== agr2 Anterior gradient protein 2 homolog, Danio rerio ==

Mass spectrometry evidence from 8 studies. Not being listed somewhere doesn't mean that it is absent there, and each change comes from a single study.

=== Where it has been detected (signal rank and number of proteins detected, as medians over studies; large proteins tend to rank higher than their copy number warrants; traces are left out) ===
• sperm	no. 360 of 4700 (1 study)
• embryo	no. 680 of 7700 (1 study)
• gut	no. 190 of 480 (1 study)
• larval trunk	no. 1300 of 5700 (1 study)
• atrium	no. 1200 of 5300 (1 study)
• ventricle	no. 1400 of 5000 (1 study)
• larva	no. 1600 of 6000 (1 study)
• endothelial cells	no. 950 of 2000 (1 study)
• liver	no. 2400 of 5200 (1 study)